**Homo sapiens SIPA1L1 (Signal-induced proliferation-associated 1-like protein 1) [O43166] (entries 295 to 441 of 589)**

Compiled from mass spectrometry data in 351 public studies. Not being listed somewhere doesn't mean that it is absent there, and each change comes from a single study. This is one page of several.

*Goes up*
• day 8 vs day 0 of neuronal induction, 2D culture, in human ReNcell neural stem cells differentiated into neurons: 1.7x (n=2)
• day 18 vs day 0 of neuronal induction, 2D culture, in human ReNcell neural stem cells differentiated into neurons: 2.1x (n=2)
• palbociclib alone (enlarged) vs palbociclib plus Torin1 for 6 days, in human RPE1 cells arrested in G1 with palbociclib: 1.5x (n=3)
• enlarged cells vs contact-inhibited cells, both in palbociclib for 6 days, in human RPE1 cells arrested in G1 with palbociclib: 1.3x (n=3)
• 10 µM TBBPA vs DMSO (8 days), in in vitro differentiated human SGBS adipocytes: 1.8x (n=4)
• retinoic acid then retinoic acid plus TPA in 10% FBS for 6 days vs undifferentiated, in human SH-SY5Y neuroblastoma cells: 1.7x (n=3)
• BAP1 overexpression vs control, in trophoblast organoids derived from human trophoblast stem cells: 1.7x (n=3)
• 10 µM L41 (72 h) vs untreated, in human U251 glioblastoma cells: 1.6x (n=3)
• temozolomide for 6 days vs untreated, in human U251 glioblastoma cells under continuous temozolomide treatment: 1.8x (n=5)
• reconditioning with whole blood vs decellularized, in tissue-engineered human veins: 1.5x (n=15)

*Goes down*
• riboflavin-deficient vs 1 µM riboflavin medium, 144 h, in human A375 melanoma cells: 1.6x (n=5)
• osteogenic induction for 14 days vs growth medium (day 0), mock control cells, in human ASC/TERT1 adipose-derived mesenchymal stem cells carrying an empty vector: 2.4x (n=3)
• osteogenic induction for 14 days vs growth medium (day 0), control shRNA cells, in human ASC/TERT1 adipose-derived mesenchymal stem cells carrying a control shRNA vector: 1.9x (n=3)
• EBV infection (4 days) vs uninfected, in primary B cells isolated from human peripheral blood and cultured: 1.6x (n=3)
• EBV infection (7 days) vs uninfected, in primary B cells isolated from human peripheral blood and cultured: 1.9x (n=3)
• EBV infection (14 days) vs uninfected, in primary B cells isolated from human peripheral blood and cultured: 1.7x (n=3)
• EBV infection (28 days) vs uninfected, in primary B cells isolated from human peripheral blood and cultured: 1.7x (n=3)
• cortical organoids (IDMA medium) vs undifferentiated iPSCs, in 10-week cortical organoids differentiated from human induced pluripotent stem cells vs human induced pluripotent stem cells (UCLiOO017-A-1 line): 3x (n=3)
• cortical organoids (BrainPhys medium) vs undifferentiated iPSCs, in 10-week cortical organoids differentiated from human induced pluripotent stem cells vs human induced pluripotent stem cells (UCLiOO017-A-1 line): 17x (n=3)
• doxycycline-induced anti-PRSS35 shRNA vs anti-PRSS35 shRNA without doxycycline (DMSO), in extracellular matrix purified from cultured human dermal fibroblasts with inducible shRNA, treated with sorbitol: 1.6x (n=3)
• doxycycline-induced EWSR1-FLI1 knockdown vs untreated, in human EW-22 Ewing sarcoma cells with doxycycline-inducible EWSR1-FLI1 shRNA: 1.7x (n=3)
• gefitinib-resistant HCC827/GR vs parental HCC827, in human HCC827 lung adenocarcinoma cells: 1.5x (n=3)
• cysteine-free medium vs complete medium (24 h), in human HEK293T cells: 1.7x (n=4)
• MG132 vs DMSO in cysteine-free medium, in human HEK293T cells: 1.7x (n=4)
• HCMV infection (48 h) vs mock, in wild-type cells, in human HFF-1 foreskin fibroblasts: 1.6x (n=4)
• HCMV infection (72 h) vs mock, in wild-type cells, in human HFF-1 foreskin fibroblasts: 2x (n=4)
• HCMV infection (48 h) vs mock, in ZAP knockout cells, in human HFF-1 foreskin fibroblasts: 1.7x (n=4)
• HCMV infection (72 h) vs mock, in ZAP knockout cells, in human HFF-1 foreskin fibroblasts: 1.7x (n=4)
• NCGC-6782 (1 µM, 24 h) vs DMSO, in human HT-1080 cells: 2.8x (n=4)
• day 7 of neuronal induction vs undifferentiated iPSCs, in human iPSC-derived cells carrying doxycycline-inducible NGN2, cultured feeder-free: 3.1x (n=3)
• day 14 of neuronal induction vs undifferentiated iPSCs, in human iPSC-derived cells carrying doxycycline-inducible NGN2, cultured feeder-free: 3.7x (n=3)
• iPSC 201B7 vs parental dermal fibroblasts, in human induced pluripotent stem cells 201B7 vs human dermal fibroblasts HDF1388 in culture: 1.7x (n=3)
• lesional psoriasis skin vs healthy control skin, in laser-microdissected inner epidermis (excluding stratum corneum) of human skin biopsies: 1.7x (n=8)
• day 3 of neuronal differentiation vs undifferentiated iPSCs, in human KOLF2.1J iPSCs differentiated into neurons in culture: 3.8x (n=5)
• day 7 of neuronal differentiation vs undifferentiated iPSCs, in human KOLF2.1J iPSCs differentiated into neurons in culture: quantified only in day 0 (n=5)
• day 14 of neuronal differentiation vs undifferentiated iPSCs, in human KOLF2.1J iPSCs differentiated into neurons in culture: quantified only in day 0 (n=5)
• day 21 of neuronal differentiation vs undifferentiated iPSCs, in human KOLF2.1J iPSCs differentiated into neurons in culture: quantified only in day 0 (n=5)
• day 28 of neuronal differentiation vs undifferentiated iPSCs, in human KOLF2.1J iPSCs differentiated into neurons in culture: quantified only in day 0 (n=5)
• day 1 vs day 0 of doxycycline-induced NGN3 differentiation, in human NGN3-inducible iPSC-derived neurons (NGN3m line) differentiated in culture: 1.5x (n=3)
• day 3 vs day 0 of doxycycline-induced NGN3 differentiation, in human NGN3-inducible iPSC-derived neurons (NGN3m line) differentiated in culture: quantified only in Day 0 (n=3)
• day 5 vs day 0 of doxycycline-induced NGN3 differentiation, in human NGN3-inducible iPSC-derived neurons (NGN3m line) differentiated in culture: quantified only in Day 0 (n=3)
• day 4 of differentiation vs day 0 iPSCs, in human Ff-I01 iPSCs differentiated into hepatocyte-like cells in 2D culture: 1.6x (n=2)
• day 7 of differentiation vs day 0 iPSCs, in human Ff-I01 iPSCs differentiated into hepatocyte-like cells in 2D culture: 1.5x (n=3)
• day 9 of differentiation vs day 0 iPSCs, in human Ff-I01 iPSCs differentiated into hepatocyte-like cells in 2D culture: 1.6x (n=3)
• day 11 of differentiation vs day 0 iPSCs, in human Ff-I01 iPSCs differentiated into hepatocyte-like cells in 2D culture: 1.4x (n=3)
• LNCaP prostate cancer cells vs benign RWPE-1 cells, both in MEM, in human LNCaP prostate cancer cells vs human RWPE-1 benign prostate epithelial cells: 2x (n=3)
• M2a vs M1 polarization, both in 2D culture, in human macrophages cultured on type I collagen: 4.5x (n=2)
• co-culture with neural progenitor cells vs spheroids alone, in human MCF-7 breast cancer cells FACS-sorted from 3D spheroids: 1.4x (n=4)
• formalin-fixed paraffin-embedded vs fresh frozen preservation, in WHO grade I meningioma tumour tissue from patients: 1.6x (n=8)
• day 10 vs day 1 of differentiation, without IGF1, in primary human myotubes differentiated in culture from skeletal muscle myoblasts in serum-free medium: 4.4x (n=4)
• day 10 vs day 1 of differentiation, with IGF1, in primary human myotubes differentiated in culture from skeletal muscle myoblasts in serum-free medium: 3.5x (n=4)
• doxycycline-induced CDS2 knockout vs DMSO vehicle, in human OMM2.5 uveal melanoma cells expressing Cas9 with a doxycycline-inducible CDS2 sgRNA: 1.3x (n=3)
• wheldone (1 µM, 24 h) vs DMSO, in human OV231 ovarian cancer cells: 1.6x (n=3)
• 5 uM brequinar (7 days) vs DMSO, in human PaTu-8902 pancreatic cancer cells: 1.7x (n=3)
• CTCF degradation by IAA (24 h) vs untreated, in human SEM B-cell acute lymphoblastic leukemia cells carrying an auxin-inducible degron on CTCF: 1.4x (n=3)
• CTCF degradation by IAA (48 h) vs untreated, in human SEM B-cell acute lymphoblastic leukemia cells carrying an auxin-inducible degron on CTCF: 1.4x (n=3)
• doxycycline-induced EWSR1-FLI1 knockdown vs untreated, in human SK-ES-1 Ewing sarcoma cells with doxycycline-inducible EWSR1-FLI1 shRNA: 1.6x (n=3)

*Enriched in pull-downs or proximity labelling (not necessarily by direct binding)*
• RAF1 catalytic domain-TurboID vs GFP-TurboID, both in full medium, in streptavidin pull-downs of biotinylated proteins from human cells with doxycycline-inducible TurboID fusions: 2.3x (n=3)
• RAF1 catalytic domain-TurboID vs GFP-TurboID, both serum starved for 20 h, in streptavidin pull-downs of biotinylated proteins from human cells with doxycycline-inducible TurboID fusions: 2.3x (n=3)
• RAF1 catalytic domain-TurboID vs GFP-TurboID, both amino acid starved for 30 min, in streptavidin pull-downs of biotinylated proteins from human cells with doxycycline-inducible TurboID fusions: 2.5x (n=3)
• PLK1-3HA pull-down vs control pull-down, in anti-HA pull-downs from human cultured cells arrested in mitosis with nocodazole and treated with BI-2536: 7.1x (n=6)
• EPHB6-BirA*-FLAG pull-down vs YFP-BirA*-FLAG control, in streptavidin pull-downs from human Flp-In T-REx HEK293 cells expressing BirA* fusion proteins, treated with tetracycline and biotin: quantified only in EPHB6 bait (n=3)
• EGFP-MAST1 truncation mast27 pull-down vs EGFP alone, in GFP-Trap pull-downs from human HEK293 cells overexpressing EGFP-tagged constructs: quantified only in MAST1 trunc 27 (n=3)
• EGFP-MAST1 truncation mast116 pull-down vs EGFP alone, in GFP-Trap pull-downs from human HEK293 cells overexpressing EGFP-tagged constructs: quantified only in MAST1 trunc 116 (n=3)
• EGFP-MAST1 truncation mast168 pull-down vs EGFP alone, in GFP-Trap pull-downs from human HEK293 cells overexpressing EGFP-tagged constructs: quantified only in MAST1 trunc 168 (n=3)
• anti-CCT3 IP vs mock IgG IP, nuclear fraction, in pull-downs from the nuclear fraction of DSP-crosslinked human HEK293-F cells: quantified only in nucleus CCT3 (n=4)
• FLAG-SCRIB pull-down vs control pull-down, in anti-FLAG pull-downs from human HEK293T cells: quantified only in SCRIB bait (n=9)
• GFP-TRIB3 pull-down vs GFP alone, in anti-GFP pull-downs from human HEK293T cells transiently expressing GFP-fusion proteins: quantified only in TRIB3 WT (n=3)
• GFP-TRIB3 N-terminal deletion pull-down vs GFP alone, in anti-GFP pull-downs from human HEK293T cells transiently expressing GFP-fusion proteins: quantified only in TRIB3 dN (n=3)
• GFP-TRIB3 C-terminal deletion pull-down vs GFP alone, in anti-GFP pull-downs from human HEK293T cells transiently expressing GFP-fusion proteins: quantified only in TRIB3 dC (n=3)
• miniTurbo-CSNK1G1 (30 min biotin) vs miniTurbo-V5 alone (60 min biotin), in streptavidin pull-downs from human HEK293T cells: quantified only in CK1γ1 bait (n=3)
• miniTurbo-CSNK1G3 (30 min biotin) vs miniTurbo-V5 alone (60 min biotin), in streptavidin pull-downs from human HEK293T cells: quantified only in CK1γ3 bait (n=3)
• RPL19-9xFLAG pull-down vs parental HEK293T pull-down, in anti-FLAG pull-downs from human HEK293T cells: 2.4x (n=4)
• Kv1.3-TurboID fusion pull-down vs non-TurboID control pull-down, in streptavidin pull-downs of biotinylated proteins from human Jurkat T cells: quantified only in Kv1.3-TurboID (n=3)
• TYK2-TurboID vs TurboID-GFP-NES, no IFN-α2, in streptavidin pull-downs of biotinylated proteins from human MRC-5/hTERT lung fibroblasts expressing TurboID fusions: 6.2x (n=3)
• TYK2-TurboID vs TurboID-GFP-NES, both with IFN-α2 for 120 min, in streptavidin pull-downs of biotinylated proteins from human MRC-5/hTERT lung fibroblasts expressing TurboID fusions: 3.5x (n=3)
• MFN2 pull-down vs IgG control pull-down, in wild-type cells, in anti-MFN2 immunoprecipitations from human MShef11 embryonic stem cells vs anti-IgG control immunoprecipitations from human MShef11 embryonic stem cells: 2.4x (n=3)

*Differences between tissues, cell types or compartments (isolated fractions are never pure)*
• late vs early endosomes, infected without amphotericin B, in Homo sapiens A549 cells: 2x lower (n=3)
• cancer-associated fibroblasts vs cancer cell lines, in Homo sapiens: 3.1x higher (n=3)
• nucleus vs cytosol, resting cells, in Homo sapiens CD4+ T cells: 3.7x higher (n=3)
• fibroblasts vs iPSCs, in Homo sapiens: 1.6x higher (n=3)
• foreskin fibroblasts vs H9 embryonic stem cells, in Homo sapiens: 1.5x higher (n=3)
• foreskin fibroblasts vs HS980 embryonic stem cells, in Homo sapiens: 1.6x higher (n=3)
• nuclear vs cytoplasmic fraction, mock-infected, in Homo sapiens foreskin fibroblasts: 4.7x higher (n=3)
• HT-29 cells vs iPSCs, in Homo sapiens: 1.7x lower (n=3)
• nucleus vs whole cell input, in human neural stem cells: 2.4x higher (n=4)
• nucleus vs cytosol, in human neural stem cells: 3.2x higher (n=4)
• RKO cells vs iPSCs, in Homo sapiens: 1.4x lower (n=3)
• fibroblast-like synoviocytes vs mesenchymal stromal cells, in Homo sapiens: 2.4x lower (n=5)

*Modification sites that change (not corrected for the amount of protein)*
• K1488 acetylation (O43166): HDAC3 knockout with catalytically inactive HDAC3 vs wild type, in human HAP1 cells: 1.8x higher (n=3)
• K840 acetylation (O43166): MS-275 (3 µM, 24 h) vs untreated, in human HAP1 cells: 1.4x higher (n=3)
• S1078 phosphorylation (O43166): 10% serum (10 min) vs untreated, in human DLD-1 cells: 1.9x lower (n=4)
• S1078 phosphorylation (O43166): 10% serum (10 min) vs untreated, in human HaCaT cells: 34x lower (n=4)
• S1087 phosphorylation (O43166): 10% serum (10 min) vs untreated, in human BT-474 cells: 1.5x lower (n=4)
• S1087 phosphorylation (O43166): 10% serum (10 min) vs untreated, in human cardiac myocytes (HCM) in culture: 6.3x lower (n=4)
• S1087 phosphorylation (O43166): 10% serum (10 min) vs untreated, in human DLD-1 cells: 2.6x lower (n=4)
• S1087 phosphorylation (O43166): 10% serum (10 min) vs untreated, in human HaCaT cells: 18x lower (n=4)
• S1087 phosphorylation (O43166): 10% serum (10 min) vs untreated, in human ML-1 cells: 3.6x lower (n=4)
• S1087 phosphorylation (O43166): 8 days vs 0 min of differentiation, in human pluripotent stem cells differentiating into cerebral organoids: 1.3x lower (n=4)
• S110 phosphorylation (O43166): 10% serum (10 min) vs untreated, in human cardiac myocytes (HCM) in culture: 6.5x lower (n=4)
• S1116 phosphorylation (O43166): 10% serum (10 min) vs untreated, in human BT-474 cells: 11x lower (n=4)
• S1116 phosphorylation (O43166): vvDD-IL2 vaccinia virus infection vs mock, in human PANC-1 pancreatic carcinoma cells: 1.8x higher (n=4)
• S1127 phosphorylation (O43166): GLP-1 (100 nM) vs buffer with 10 mM glucose, in human pancreatic islets from an organ donor: 2.8x lower (n=4)
• S1130 phosphorylation (O43166): 10% serum (10 min) vs untreated, in human cardiac myocytes (HCM) in culture: 10x lower (n=4)
• S114 phosphorylation (O43166): 10% serum (10 min) vs untreated, in human BT-474 cells: 54x lower (n=4)
• S1149 phosphorylation (O43166): MRTX1257 (24 h) vs DMSO, in human NCI-H358 lung cancer cells: 1.4x higher (n=4)
• S1149 phosphorylation (O43166): 10% serum (10 min) vs untreated, in human HaCaT cells: 3.1x lower (n=4)
• S1149 phosphorylation (O43166): 2 µM rosiglitazone vs solvent control, in differentiated human SGBS adipocytes at day 12: quantified only in solvent (n=4)
• S1151 phosphorylation (O43166): MRTX1257 (72 h) vs DMSO, in human NCI-H358 lung cancer cells: 1.4x higher (n=4)
• S1170 phosphorylation (O43166): 10% serum (10 min) vs untreated, in human BT-474 cells: 5.6x lower (n=4)
• S1170 phosphorylation (O43166): 10% serum (10 min) vs untreated, in human ML-1 cells: 4.4x higher (n=4)
• S1181 phosphorylation (O43166): 10% serum (10 min) vs untreated, in human DLD-1 cells: 10x higher (n=4)
• S1181 phosphorylation (O43166): vvDD-IL2 vaccinia virus infection vs mock, in human PANC-1 pancreatic carcinoma cells: 1.3x lower (n=4)
• S1181 phosphorylation (O43166): DYRK1A(WT)-SFB overexpression vs parental, in human RPE-1 retinal pigment epithelial cells: 1.7x higher (n=4)
• S1181 phosphorylation (O43166): kinase-dead DYRK1A(K188R)-SFB vs wild-type DYRK1A-SFB overexpression, in human RPE-1 retinal pigment epithelial cells: 3.6x lower (n=4)
• S1181 phosphorylation (O43166): 10 µM L41 (72 h) vs untreated, in human U251 glioblastoma cells: 3.3x lower (n=4)
• S1181 phosphorylation (O43166): 10 µM ALGERNON (72 h) vs untreated, in human U251 glioblastoma cells: 3.2x lower (n=4)
• S1184 phosphorylation (O43166): 8 days vs 0 min of differentiation, in human pluripotent stem cells differentiating into cerebral organoids: 1.4x lower (n=4)
• S1197 phosphorylation (O43166): DYRK1A(WT)-SFB overexpression vs parental, in human RPE-1 retinal pigment epithelial cells: 2x higher (n=4)
• S1197 phosphorylation (O43166): kinase-dead DYRK1A(K188R)-SFB vs wild-type DYRK1A-SFB overexpression, in human RPE-1 retinal pigment epithelial cells: 4.6x lower (n=4)
• S1197 phosphorylation (O43166): 4 days vs 0 min of differentiation, in human pluripotent stem cells differentiating into cerebral organoids: 1.4x lower (n=4)
• S1197 phosphorylation (O43166): 8 days vs 0 min of differentiation, in human pluripotent stem cells differentiating into cerebral organoids: 1.6x lower (n=4)
• S120 phosphorylation (O43166): 10% serum (10 min) vs untreated, in human DLD-1 cells: 60x lower (n=4)
• S1255 phosphorylation (O43166): 30 min anti-IgM stimulation vs unstimulated, both with DMSO solvent, in human BL-2 Burkitt lymphoma cells: 2.6x lower (n=2)
• S1255 phosphorylation (O43166): 10% serum (10 min) vs untreated, in human cardiac myocytes (HCM) in culture: 1.5x lower (n=4)
• S1255 phosphorylation (O43166): MRTX1257 (72 h) vs DMSO, in human NCI-H358 lung cancer cells: 1.5x higher (n=4)
• S1255 phosphorylation (O43166): 10% serum (10 min) vs untreated, in human HaCaT cells: 5.2x lower (n=4)
• S1255 phosphorylation (O43166): Salmonella infection (30 min) vs uninfected, in human HCT116 cells: 2x lower (n=3)
• S1255 phosphorylation (O43166): Salmonella infection (2 h) vs uninfected, in human HCT116 cells: 2.6x lower (n=3)
• S1255 phosphorylation (O43166): USP7 inhibitor (2 h) vs untreated, in human retinal pigment epithelial cells: 1.4x lower (n=3)
• S1255 phosphorylation (O43166): okadaic acid vs untreated, in human retinal pigment epithelial cells: 2.5x higher (n=3)
• S1255 phosphorylation (O43166): DYRK1B-SFB overexpression (doxycycline, 36 h) vs DYRK1B control line, in human RPE1 epithelial cells: 2.9x higher (n=2)
• S1255 phosphorylation (O43166): 4 days vs 0 min of differentiation, in human pluripotent stem cells differentiating into cerebral organoids: 1.5x lower (n=4)
• S1270 phosphorylation (O43166): 30 min anti-IgM stimulation vs unstimulated, both with DMSO solvent, in human BL-2 Burkitt lymphoma cells: 1.6x lower (n=2)
• S1270 phosphorylation (O43166): MRTX1257 (24 h) vs DMSO, in human NCI-H358 lung cancer cells: 1.7x lower (n=4)
• S1270 phosphorylation (O43166): Salmonella infection (30 min) vs uninfected, in human HCT116 cells: 2.4x lower (n=3)
• S1270 phosphorylation (O43166): Salmonella infection (2 h) vs uninfected, in human HCT116 cells: 2x lower (n=3)
• S1270 phosphorylation (O43166): monkeypox virus infection (24 h) vs mock, in human foreskin fibroblast HFF-1 cells: 2x higher (n=5)
• S1270 phosphorylation (O43166): MRTX1257 (24 h) vs DMSO, in human MIA PaCa-2 pancreatic cancer cells: 1.8x lower (n=4)
• S1270 phosphorylation (O43166): cisplatin for 24 h vs untreated, V5-CT45 cells, in human OVCAR5 ovarian cancer cells: 2x lower (n=4)
• S1270 phosphorylation (O43166): DYRK1A(WT)-SFB overexpression vs parental, in human RPE-1 retinal pigment epithelial cells: 1.4x lower (n=4)
• S1270 phosphorylation (O43166): kinase-dead DYRK1A(K188R)-SFB vs wild-type DYRK1A-SFB overexpression, in human RPE-1 retinal pigment epithelial cells: 1.7x higher (n=4)
• S1270 phosphorylation (O43166): 4 days vs 0 min of differentiation, in human pluripotent stem cells differentiating into cerebral organoids: 1.6x lower (n=4)
• S1270 phosphorylation (O43166): 8 days vs 0 min of differentiation, in human pluripotent stem cells differentiating into cerebral organoids: 1.7x lower (n=4)
• S1270 phosphorylation (O43166): MRTX1257 (24 h) vs DMSO, in human SW837 colorectal cancer cells: 1.4x lower (n=4)
• S1366 phosphorylation (O43166): 10% serum (10 min) vs untreated, in human HaCaT cells: 3.4x lower (n=4)
• S1367 phosphorylation (O43166): 10% serum (10 min) vs untreated, in human HaCaT cells: 420x lower (n=4)